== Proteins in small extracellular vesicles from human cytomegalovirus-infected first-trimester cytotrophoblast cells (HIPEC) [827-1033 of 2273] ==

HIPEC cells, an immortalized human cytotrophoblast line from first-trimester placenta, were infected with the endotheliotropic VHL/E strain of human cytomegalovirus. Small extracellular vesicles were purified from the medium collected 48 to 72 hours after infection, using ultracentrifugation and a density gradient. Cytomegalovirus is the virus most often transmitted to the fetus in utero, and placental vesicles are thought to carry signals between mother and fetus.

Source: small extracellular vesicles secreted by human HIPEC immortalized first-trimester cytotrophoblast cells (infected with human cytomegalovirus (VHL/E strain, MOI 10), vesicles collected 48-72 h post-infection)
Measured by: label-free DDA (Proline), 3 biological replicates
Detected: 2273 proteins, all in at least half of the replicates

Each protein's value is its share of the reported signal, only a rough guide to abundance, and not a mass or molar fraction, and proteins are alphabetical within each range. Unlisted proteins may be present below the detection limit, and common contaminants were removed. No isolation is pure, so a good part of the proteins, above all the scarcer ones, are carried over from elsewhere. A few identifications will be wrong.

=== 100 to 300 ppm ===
ABCG2 (Broad substrate specificity ATP-binding cassette transporter ABCG2) | annotated in: cell membrane and apical cell membrane
ACO1 (Cytoplasmic aconitate hydratase)
ACTBL2 (Beta-actin-like protein 2) | annotated in: cytoplasm and cytoskeleton
ADAM9 (Disintegrin and metalloproteinase domain-containing protein 9) | annotated in: cell membrane and secreted
ADGRL2 (Adhesion G protein-coupled receptor L2) | annotated in: postsynaptic cell membrane
ADK (Adenosine kinase) | annotated in: nucleus and cytoplasm
ADSL (Adenylosuccinate lyase)
ADSS2 (Adenylosuccinate synthetase isozyme 2) | annotated in: cytoplasm and mitochondrion
ALDH7A1 (Alpha-aminoadipic semialdehyde dehydrogenase) | annotated in: cytoplasm and cytosol
ANP32B (Acidic leucine-rich nuclear phosphoprotein 32 family member B) | annotated in: nucleus and cytoplasm
ANP32E (Acidic leucine-rich nuclear phosphoprotein 32 family member E) | annotated in: cytoplasm and nucleus
ANPEP (Aminopeptidase N) | annotated in: cell membrane
AP1B1 (AP-1 complex subunit beta-1) | annotated in: Golgi and cytoplasmic vesicle
APEX1 (DNA repair nuclease/redox regulator APEX1) | annotated in: nucleus and nucleolus
ARPC5 (Actin-related protein 2/3 complex subunit 5) | annotated in: cytoplasm and cytoskeleton
ASNA1
ASNS (Asparagine synthetase [glutamine-hydrolyzing])
ASS1 (Argininosuccinate synthase) | annotated in: cytoplasm and cytosol
ATP12A (Potassium-transporting ATPase alpha chain 2) | annotated in: apical cell membrane
ATP1B3 (Sodium/potassium-transporting ATPase subunit beta-3) | annotated in: apical cell membrane and basolateral cell membrane
ATP2B4 (Plasma membrane calcium-transporting ATPase 4) | annotated in: cell membrane and cell projection
ATP6V0A1 (V-type proton ATPase 116 kDa subunit a 1) | annotated in: cytoplasmic vesicle and clathrin-coated vesicle membrane
ATP6V1B2 (V-type proton ATPase subunit B, brain isoform) | annotated in: apical cell membrane and melanosome
ATXN2L (Ataxin-2-like protein) | annotated in: membrane and cytoplasm
AXL (Tyrosine-protein kinase receptor UFO) | annotated in: cell membrane
BCAP31 (B-cell receptor-associated protein 31) | annotated in: endoplasmic reticulum
BGN (Biglycan) | annotated in: secreted and extracellular space
BTF3 (Transcription factor BTF3) | annotated in: cytoplasm and nucleus
BZW1 (Basic leucine zipper and W2 domain-containing protein 1)
CACYBP (Calcyclin-binding protein) | annotated in: nucleus and cytoplasm
CALD1 (Caldesmon) | annotated in: cytoplasm and cytoskeleton
CALU (Calumenin) | annotated in: endoplasmic reticulum and Golgi
CAPZA2 (F-actin-capping protein subunit alpha-2)
CARM1 (Histone-arginine methyltransferase CARM1) | annotated in: nucleus and cytoplasm
CARS1 (Cysteine--tRNA ligase, cytoplasmic) | annotated in: cytoplasm
CBR1 (Carbonyl reductase [NADPH] 1) | annotated in: cytoplasm
CD276 (CD276 antigen) | annotated in: membrane
CDC20 (Cell division cycle protein 20 homolog) | annotated in: cytoplasm and cytoskeleton
CIT (Citron Rho-interacting kinase) | annotated in: cytoplasm
CNP (2',3'-cyclic-nucleotide 3'-phosphodiesterase) | annotated in: membrane and melanosome
COPS3 (COP9 signalosome complex subunit 3) | annotated in: cytoplasm and nucleus
COTL1 (Coactosin-like protein) | annotated in: cytoplasm and cytoskeleton
CRIP2 (Cysteine-rich protein 2)
CS (Citrate synthase, mitochondrial) | annotated in: mitochondrion
CYB5A (Cytochrome b5) | annotated in: endoplasmic reticulum and microsome membrane
DAB2 (Disabled homolog 2) | annotated in: cytoplasm and cytoplasmic vesicle
DAZAP1 (DAZ-associated protein 1) | annotated in: cytoplasm and nucleus
DDAH1 (N(G),N(G)-dimethylarginine dimethylaminohydrolase 1)
DDX19A (ATP-dependent RNA helicase DDX19A) | annotated in: cytoplasm and nucleus
DDX6 (Probable ATP-dependent RNA helicase DDX6) | annotated in: cytoplasm and p-body
DEK (Protein DEK) | annotated in: nucleus
DHX9 (ATP-dependent RNA helicase A) | annotated in: nucleus and nucleoplasm
DIAPH1 (Protein diaphanous homolog 1) | annotated in: cell membrane and cell projection
DNAJB1 (DnaJ homolog subfamily B member 1) | annotated in: cytoplasm and nucleus
DUT (Deoxyuridine 5'-triphosphate nucleotidohydrolase, mitochondrial) | annotated in: nucleus and mitochondrion
EFR3A (Protein EFR3 homolog A) | annotated in: cell membrane and cytoplasm
EHD3 (EH domain-containing protein 3) | annotated in: recycling endosome membrane and cell membrane
EIF1AX (Eukaryotic translation initiation factor 1A, X-chromosomal) | annotated in: cytoplasm
EIF3K (Eukaryotic translation initiation factor 3 subunit K) | annotated in: nucleus and cytoplasm
EIF4E (Eukaryotic translation initiation factor 4E) | annotated in: cytoplasm and p-body
EIF5B (Eukaryotic translation initiation factor 5B) | annotated in: cytoplasm
ELAVL1 (ELAV-like protein 1) | annotated in: cytoplasm and nucleus
ELOB (Elongin-B) | annotated in: nucleus
ELOC (Elongin-C) | annotated in: nucleus
ENAH (Protein enabled homolog) | annotated in: cytoplasm and cytoskeleton
EPHB4 (Ephrin type-B receptor 4) | annotated in: cell membrane
EPS15L1 (Epidermal growth factor receptor substrate 15-like 1) | annotated in: cell membrane and nucleus
EPS8 (Epidermal growth factor receptor kinase substrate 8) | annotated in: cytoplasm and cell cortex
FABP5 (Fatty acid-binding protein 5) | annotated in: cytoplasm and nucleus
FAM3C (Protein FAM3C) | annotated in: secreted and cytoplasmic vesicle
FAM49B (Protein FAM49B)
FAU (Ubiquitin-like FUBI-ribosomal protein eS30 fusion protein) | annotated in: cytoplasm and nucleus
FEN1 (Flap endonuclease 1) | annotated in: nucleus and nucleolus
FKBP3 (Peptidyl-prolyl cis-trans isomerase FKBP3) | annotated in: nucleus
FUBP1 (Far upstream element-binding protein 1) | annotated in: nucleus
GMFB (Glia maturation factor beta)
GP1BB (Platelet glycoprotein Ib beta chain) | annotated in: membrane
GSPT1 (Eukaryotic peptide chain release factor GTP-binding subunit ERF3A)
GTPBP4 (Nucleolar GTP-binding protein 1)
H1-2 (Histone H1.2) | annotated in: nucleus and chromosome
HABP2 (Factor VII-activating protease) | annotated in: secreted
HDGF (Hepatoma-derived growth factor) | annotated in: nucleus and cytoplasm
HEG1 (Protein HEG homolog 1) | annotated in: cell membrane and cell junction
HM13 (Signal peptide peptidase) | annotated in: endoplasmic reticulum and membrane
HMGCS1 (Hydroxymethylglutaryl-CoA synthase, cytoplasmic) | annotated in: cytoplasm
HNRNPA0 (Heterogeneous nuclear ribonucleoprotein A0) | annotated in: nucleus
HNRNPR (Heterogeneous nuclear ribonucleoprotein R) | annotated in: nucleus and microsome
HSP90AB2P (Putative heat shock protein HSP 90-beta 2) | annotated in: cytoplasm
HSPE1 (10 kDa heat shock protein, mitochondrial) | annotated in: mitochondrion
IDE (Insulin-degrading enzyme) | annotated in: cytoplasm and cytosol
IFT172 (Intraflagellar transport protein 172 homolog) | annotated in: cell projection and cilium
IMMT (MICOS complex subunit MIC60) | annotated in: mitochondrion
IPO9 (Importin-9) | annotated in: cytoplasm and nucleus
IQGAP3 (Ras GTPase-activating-like protein IQGAP3)
ITPA (Inosine triphosphate pyrophosphatase) | annotated in: cytoplasm
KLC1 (Kinesin light chain 1) | annotated in: cell projection and growth cone
KPNA6 (Importin subunit alpha-7)
KRAS (GTPase KRas) | annotated in: cell membrane and endomembrane system
LAMB1 (Laminin subunit beta-1) | annotated in: secreted and extracellular space
LGALS3 (Galectin-3) | annotated in: cytoplasm and nucleus
LIN7A (Protein lin-7 homolog A) | annotated in: cell membrane and basolateral cell membrane
LMAN2 (Vesicular integral-membrane protein VIP36) | annotated in: endoplasmic reticulum and Golgi
LRRC57 (Leucine-rich repeat-containing protein 57) | annotated in: membrane
LRRC8A (Volume-regulated anion channel subunit LRRC8A) | annotated in: cell membrane and lysosome
LUM (Lumican) | annotated in: secreted and extracellular space
LYPLA1 (Acyl-protein thioesterase 1) | annotated in: cytoplasm and cell membrane
MACF1 (Microtubule-actin cross-linking factor 1, isoforms 1/2/3/4/5) | annotated in: cytoplasm and cytoskeleton
MAPK1 (Mitogen-activated protein kinase 1) | annotated in: cytoplasm and cytoskeleton
MARS1 (Methionine--tRNA ligase, cytoplasmic) | annotated in: cytoplasm and cytosol
MMP14 (Matrix metalloproteinase-14) | annotated in: cell membrane and melanosome
MOB1A (MOB kinase activator 1A)
MTA2 (Metastasis-associated protein MTA2) | annotated in: nucleus
MTAP (S-methyl-5'-thioadenosine phosphorylase) | annotated in: cytoplasm and nucleus
MYL9 (Myosin regulatory light polypeptide 9) | annotated in: cytoplasm and cytoskeleton
NEDD4 (E3 ubiquitin-protein ligase NEDD4) | annotated in: cytoplasm and nucleus
NEGR1 (Neuronal growth regulator 1) | annotated in: cell membrane
NID1 (Nidogen-1) | annotated in: secreted and extracellular space
NOP56 (Nucleolar protein 56) | annotated in: nucleus and nucleolus
NOP58 (Nucleolar protein 58) | annotated in: nucleus and nucleolus
NRP1 (Neuropilin-1) | annotated in: secreted and mitochondrion
NT5E (5'-nucleotidase) | annotated in: cell membrane
PAFAH1B3 (Platelet-activating factor acetylhydrolase IB subunit alpha1) | annotated in: cytoplasm
PAK4 (Serine/threonine-protein kinase PAK 4) | annotated in: cytoplasm
PALLD (Palladin) | annotated in: cytoplasm and cytoskeleton
PCDHGB1 (Protocadherin gamma-B1) | annotated in: cell membrane
PCK2 (Phosphoenolpyruvate carboxykinase [GTP], mitochondrial) | annotated in: mitochondrion
PDHB (Pyruvate dehydrogenase E1 component subunit beta, mitochondrial) | annotated in: mitochondrion
PDLIM7 (PDZ and LIM domain protein 7) | annotated in: cytoplasm and cytoskeleton
PFKM (ATP-dependent 6-phosphofructokinase, muscle type) | annotated in: cytoplasm
PFKP (ATP-dependent 6-phosphofructokinase, platelet type) | annotated in: cytoplasm
PGRMC1 (Membrane-associated progesterone receptor component 1) | annotated in: microsome membrane and smooth endoplasmic reticulum membrane
PI4KA (Phosphatidylinositol 4-kinase alpha) | annotated in: cytoplasm and cell membrane
PLCB3 (1-phosphatidylinositol 4,5-bisphosphate phosphodiesterase beta-3) | annotated in: cytoplasm and membrane
PLD2 (Phospholipase D2) | annotated in: cell membrane
PLXNA1 (Plexin-A1) | annotated in: cell membrane
PPP2R1B (Serine/threonine-protein phosphatase 2A 65 kDa regulatory subunit A beta isoform)
PSPC1 (Paraspeckle component 1) | annotated in: nucleus and nucleolus
PTGIS (Prostacyclin synthase) | annotated in: endoplasmic reticulum
PTP4A2 (Protein tyrosine phosphatase type IVA 2) | annotated in: cell membrane and early endosome
PURB (Transcriptional regulator protein Pur-beta) | annotated in: nucleus
PXN (Paxillin) | annotated in: cytoplasm and cytoskeleton
PYGB (Glycogen phosphorylase, brain form)
QBK84300.1 (large tegument protein) from Human betaherpesvirus 5
QBK84313.1 (ribonucleotide reductase subunit 1) from Human betaherpesvirus 5
RAB13 (Ras-related protein Rab-13) | annotated in: cell membrane and cytoplasmic vesicle membrane
RAB34 (Ras-related protein Rab-34) | annotated in: cytoplasm and Golgi
RAB5A (Ras-related protein Rab-5A) | annotated in: cell membrane and early endosome membrane
RAB6B (Ras-related protein Rab-6B) | annotated in: Golgi and endoplasmic reticulum
RAP2B (Ras-related protein Rap-2b) | annotated in: recycling endosome membrane
RBM3 (RNA-binding protein 3) | annotated in: nucleus and cytoplasm
RDH11 (Retinol dehydrogenase 11) | annotated in: endoplasmic reticulum
RFTN1 (Raftlin) | annotated in: cell membrane and cytoplasm
RHEB (GTP-binding protein Rheb) | annotated in: endomembrane system and lysosome
RPL13A (Large ribosomal subunit protein uL13) | annotated in: cytoplasm
RPL26 (Large ribosomal subunit protein uL24) | annotated in: cytoplasm
RPL36A (Large ribosomal subunit protein eL42) | annotated in: cytoplasm
RPL37A (Large ribosomal subunit protein eL43) | annotated in: cytoplasm
RPL38 (Large ribosomal subunit protein eL38) | annotated in: cytoplasm
RPS29 (Small ribosomal subunit protein uS14) | annotated in: cytoplasm and cytosol
SEC11A (Signal peptidase complex catalytic subunit SEC11A) | annotated in: endoplasmic reticulum
SEC31A (Protein transport protein Sec31A) | annotated in: cytoplasm and cytoplasmic vesicle
SEC61B (Protein transport protein Sec61 subunit beta) | annotated in: endoplasmic reticulum
SF3A3 (Splicing factor 3A subunit 3) | annotated in: nucleus
SF3B2 (Splicing factor 3B subunit 2) | annotated in: nucleus
SH3BGRL (Adapter SH3BGRL) | annotated in: cytoplasm and cytosol
SKP1 (S-phase kinase-associated protein 1)
SLC12A2 (Solute carrier family 12 member 2) | annotated in: basolateral cell membrane
SLC12A4 (Solute carrier family 12 member 4) | annotated in: cell membrane
SLC23A2 (Solute carrier family 23 member 2) | annotated in: cell membrane
SLC38A2 (Sodium-coupled neutral amino acid symporter 2) | annotated in: cell membrane
SLC4A7 (Sodium bicarbonate cotransporter 3) | annotated in: basolateral cell membrane and apical cell membrane
SMC1A (Structural maintenance of chromosomes protein 1A) | annotated in: nucleus and chromosome
SMURF2 (E3 ubiquitin-protein ligase SMURF2) | annotated in: nucleus and cytoplasm
SNRPB2 (U2 small nuclear ribonucleoprotein B'') | annotated in: nucleus
SNX1 (Sorting nexin-1) | annotated in: endosome membrane and Golgi
SNX5 (Sorting nexin-5) | annotated in: endosome and early endosome
SPAG1 (Sperm-associated antigen 1) | annotated in: cytoplasm and dynein axonemal particle
SRGAP2 (SLIT-ROBO Rho GTPase-activating protein 2) | annotated in: cell membrane and cell projection
SUPT16H (FACT complex subunit SPT16) | annotated in: nucleus and chromosome
TAOK3 (Serine/threonine-protein kinase TAO3) | annotated in: cytoplasm and cell membrane
TBCD (Tubulin-specific chaperone D) | annotated in: cell junction and tight junction
TINAGL1 (Tubulointerstitial nephritis antigen-like) | annotated in: secreted
TMBIM1 (Protein lifeguard 3) | annotated in: membrane and lysosome
TMEM33 (Transmembrane protein 33) | annotated in: endoplasmic reticulum and melanosome
TMEM43 (Transmembrane protein 43) | annotated in: endoplasmic reticulum and nucleus
TMX1 (Thioredoxin-related transmembrane protein 1) | annotated in: endoplasmic reticulum and mitochondrion
TOLLIP (Toll-interacting protein) | annotated in: cytoplasm and endosome
TOM1L1 (TOM1-like protein 1) | annotated in: Golgi and endosome membrane
TPM2 (Tropomyosin beta chain) | annotated in: cytoplasm and cytoskeleton
TPP2 (Tripeptidyl-peptidase 2) | annotated in: cytoplasm and nucleus
TTLL12 (Tubulin--tyrosine ligase-like protein 12) | annotated in: cytoplasm and midbody
TWF1 (Twinfilin-1) | annotated in: cytoplasm and cytoskeleton
UBR4 (E3 ubiquitin-protein ligase UBR4) | annotated in: cytoplasm and cytoskeleton
UCHL1 (Ubiquitin carboxyl-terminal hydrolase isozyme L1) | annotated in: cytoplasm and endoplasmic reticulum
UCHL5 (Ubiquitin carboxyl-terminal hydrolase isozyme L5) | annotated in: cytoplasm and nucleus
UL112 (protein UL112) from Human betaherpesvirus 5
UL23 (tegument protein UL23) from Human betaherpesvirus 5
US22 (tegument protein US22) from Human betaherpesvirus 5
USP7 (Ubiquitin carboxyl-terminal hydrolase 7) | annotated in: nucleus and cytoplasm
VANGL1 (Vang-like protein 1) | annotated in: cell membrane
VAPA (Vesicle-associated membrane protein-associated protein A) | annotated in: endoplasmic reticulum and cell membrane
VPS29 (Vacuolar protein sorting-associated protein 29) | annotated in: cytoplasm and membrane
VPS37B (Vacuolar protein sorting-associated protein 37B) | annotated in: late endosome membrane
WASF2 (Actin-binding protein WASF2) | annotated in: cytoplasm and cytoskeleton
WWP2 (NEDD4-like E3 ubiquitin-protein ligase WWP2) | annotated in: nucleus
XPNPEP1 (Xaa-Pro aminopeptidase 1) | annotated in: cytoplasm and cytosol
YES1 (Tyrosine-protein kinase Yes) | annotated in: cell membrane and cytoplasm